# ARMCX3, Armadillo repeat containing X-linked 3 in Sus scrofa

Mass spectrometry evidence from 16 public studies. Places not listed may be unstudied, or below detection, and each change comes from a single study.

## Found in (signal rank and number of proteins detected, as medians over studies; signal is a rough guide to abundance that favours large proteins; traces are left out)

- skeletal muscle; #1400 of 3000 (1 study)
- pancreas; #2000 of 6500 (2 studies, 1400 to 2700)
- granulosa cells; #1600 of 3700 (2 studies, 1400 to 1800)
- right atrium; #2000 of 5200 (1 study)
- heart; #1400 of 2400 (1 study)
- stomach fundus; #1500 of 2400 (1 study)
- left atrium; #2300 of 5200 (1 study)
- pituitary gland; #2500 of 6400 (1 study)
- right ventricle; #2300 of 5000 (1 study)
- left ventricle; #2300 of 5000 (1 study)
- heart left ventricle; #2000 of 3500 (1 study)
- longissimus dorsi muscle; #2400 of 5100 (1 study)
- caudate nucleus; #2500 of 5100 (1 study)
- liver; #2900 of 5600 (1 study)
- lung; #3200 of 6100 (1 study)
- anterior pituitary cells; #3800 of 6400 (1 study)
- pancreatic ductal organoids; #4400 of 8300 (1 study)